# RPS2D – Small ribosomal subunit protein uS5w, Arabidopsis thaliana

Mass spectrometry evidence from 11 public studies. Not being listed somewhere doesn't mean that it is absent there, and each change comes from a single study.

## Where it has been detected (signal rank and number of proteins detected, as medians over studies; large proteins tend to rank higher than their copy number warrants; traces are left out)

* seedling (Arabidopsis thaliana with Actinacidiphila bryophytorum)	no. 410 of 2400 (1 study)
* seedling (Arabidopsis thaliana with Actinacidiphila cocklensis)	no. 430 of 2400 (1 study)
* whole plant	no. 3500 of 7700 (2 studies, 2900 to 4000)
* root	no. 3300 of 4800 (3 studies, 820 to 3300)
* seed	no. 4400 of 7800 (1 study)

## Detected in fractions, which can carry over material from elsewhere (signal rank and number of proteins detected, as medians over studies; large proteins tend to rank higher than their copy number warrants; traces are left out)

* seed, monosomes	no. 670 of 6300 (1 study)
* seed, polysomes	no. 1200 of 5300 (1 study)

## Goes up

* carbon starvation vs control with carbon, in atg8 nine-gene mutant — Arabidopsis thaliana plants — 1.5x (n=4)

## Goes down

* lhy cca1 mutant vs wild type, both at 90 min twilight — rosettes of Arabidopsis thaliana Col-0 plants grown in 12 h light/12 h dark — 3.1x (n=4)
* Cvi-0 vs Col-0, imbibed seeds, monosomal fraction — seeds of Arabidopsis thaliana accession Cvi-0 vs seeds of Arabidopsis thaliana accession Col-0 — 8.9x (n=3)

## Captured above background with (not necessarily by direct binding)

* YFP-RH3 pull-down vs untransformed control, Pst DC3000 hrcC- inoculated — anti-GFP pull-downs from leaves of adult Arabidopsis thaliana plants inoculated with Pseudomonas syringae pv. tomato DC3000 hrcC- — quantified only in RH3 hrcC- (n=3)
* YFP-RH3 pull-down vs untransformed control, Pst DC3000 (HopZ1a) inoculated — anti-GFP pull-downs from leaves of adult Arabidopsis thaliana plants inoculated with Pseudomonas syringae pv. tomato DC3000 (HopZ1a) — quantified only in RH3 HopZ1a (n=3)
* RPL18 pull-down vs Col-0 control — immunoprecipitates from mitochondria-enriched fractions of Arabidopsis thaliana seedlings — quantified only in RPL18 IP (n=2)